PP_5232 – Transcriptional regulator SutA RNAP-binding domain-containing protein in Pseudomonas putida [Q88CE9]

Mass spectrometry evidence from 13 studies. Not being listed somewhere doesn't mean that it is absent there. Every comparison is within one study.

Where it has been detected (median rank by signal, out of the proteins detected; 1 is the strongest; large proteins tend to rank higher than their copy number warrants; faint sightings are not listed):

- cultured cells	no. 560 of 2000 (13 studies, middle half 460 to 810)

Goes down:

- L-malate added to D-alanine vs D-alanine alone, in engineered Pseudomonas putida KT2440 strain grown in M9 minimal medium: 1.5× (n=3)
- acetate vs glucose as carbon source, in Pseudomonas putida KT2440 wild-type strain cultures: 1.8× (n=3)
- glucose with acetate vs glucose alone, in Pseudomonas putida KT2440 wild-type strain cultures: 3.2× (n=3)
- 48 h vs 8 h in deepwell plates, in Pseudomonas putida KT2440 engineered strain 2595: 8.7× (n=3)
- 48 h vs 8 h in tubes, in Pseudomonas putida KT2440 engineered strain 2595: 1.8× (n=3)
- 50 uM PQQ vs DMSO, start-phase culture, in Pseudomonas putida KT2440 cells: 2.5× (n=4)